# Smc3, Structural maintenance of chromosomes protein 3, Rattus norvegicus

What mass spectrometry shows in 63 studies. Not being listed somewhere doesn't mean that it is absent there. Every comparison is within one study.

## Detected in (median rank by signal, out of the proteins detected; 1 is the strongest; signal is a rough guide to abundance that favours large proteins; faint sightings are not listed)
- R28 cells  #21 of 4200 (1 study)
- neurointermediate lobe of pituitary  #320 of 7400 (2 studies, 310 to 330)
- INS-1 cells  #270 of 5000 (1 study)
- NR8383 cells  #340 of 6000 (1 study)
- INS-1 832/13 cells  #260 of 3200 (1 study)
- C6 cells  #180 of 1300 (1 study)
- heart primordium  #450 of 7200 (1 study)
- thymus  #390 of 3800 (1 study)
- primitive heart tube  #580 of 7100 (1 study)
- spermatocytes  #500 of 4300 (1 study)
- Sertoli cells  #580 of 4400 (1 study)
- spermatids  #680 of 4200 (1 study)
- cardiomyocytes  #690 of 4000 (3 studies, 670 to 2300)
- INS-1E cells  #920 of 6300 (2 studies, 360 to 1500)
- astrocytes  #730 of 3700 (1 study)
- biotube graft  #500 of 1600 (1 study)
- glomerulus  #1300 of 6200 (1 study)
- lateral septum  #1100 of 3800 (1 study)
- prostate  #1100 of 3900 (1 study)
- oligodendrocyte precursor cells  #1100 of 3400 (1 study)
- cortical neurons  #1300 of 4700 (1 study)
- ependymal cells  #670 of 1100 (1 study)
- heart ventricle  #940 of 2100 (1 study)
- lung  #1500 of 5100 (3 studies, 1400 to 1900)
- RCS cells  #1300 of 3400 (1 study)
- spleen  #1100 of 2600 (1 study)
- left atrium  #1800 of 5600 (1 study)
- right atrium  #1900 of 5700 (1 study)
- spinal cord  #2000 of 6200 (3 studies, 900 to 3100)
- heart  #1900 of 5500 (4 studies, 780 to 3100)
- kidney  #2200 of 6200 (4 studies, 1800 to 2600)
- kidney tubules  #2100 of 5900 (1 study)
- hippocampus  #2300 of 6800 (4 studies, 1400 to 4100)
- brain  #2200 of 6100 (2 studies, 1800 to 2700)
- left ventricle  #2100 of 5400 (1 study)
- right ventricle  #2100 of 5300 (1 study)
- cardiomyocyte-neuron co-culture  #1500 of 2500 (1 study)
- testis  #1700 of 2900 (3 studies, 1600 to 1700)
- liver  #1900 of 3700 (7 studies, 820 to 2200)
- atrial cardiomyocytes  #2100 of 4400 (1 study)
- trigeminal ganglion  #2300 of 4800 (1 study)
- PC12 cells  #1800 of 2700 (2 studies, 1100 to 2400)
- medial prefrontal cortex  #2300 of 4500 (1 study)
- heart left ventricle  #2000 of 3400 (1 study)
- skeletal muscle  #2100 of 3400 (1 study)
- submandibular gland  #2400 of 4700 (1 study)
- bone marrow mesenchymal stromal cells  #3100 of 7300 (1 study)
- cerebellum molecular layer  #2600 of 5100 (1 study)
- cerebral cortex  #2500 of 3900 (1 study)
- cultured neuronal cells  #3200 of 6300 (1 study)
- nucleus accumbens  #3200 of 5900 (2 studies, 2600 to 3800)
- cerebellar white matter  #3200 of 4900 (1 study)
- frontal cortex  #4200 of 6700 (1 study)

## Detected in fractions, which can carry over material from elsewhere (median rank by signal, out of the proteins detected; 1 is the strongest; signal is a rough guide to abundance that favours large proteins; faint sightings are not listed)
- INS-1E cells, nucleus  #710 of 9300 (1 study)
- INS-1E cells, membranes  #770 of 9300 (1 study)
- L6 myoblasts, membranes  #640 of 6200 (1 study)

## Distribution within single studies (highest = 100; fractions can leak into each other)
- fractions of INS-1E cells: nucleus 100, membranes 54, whole 25, cytoplasm 6

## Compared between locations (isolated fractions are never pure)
- Rattus norvegicus INS-1E cells; cytoplasm vs total lysate: 5.3× lower (n=3)
- Rattus norvegicus INS-1E cells; membrane fraction vs total lysate: 1.8× higher (n=3)
- Rattus norvegicus INS-1E cells; nucleus vs total lysate: 3.6× higher (n=3)
- Rattus norvegicus; tubules vs glomeruli, after ex vivo perifusion: 2.1× lower (n=3)
- Rattus norvegicus; lung vs kidney: 1.8× higher (n=4)
- Rattus norvegicus; testis vs kidney: 1.8× higher (n=4)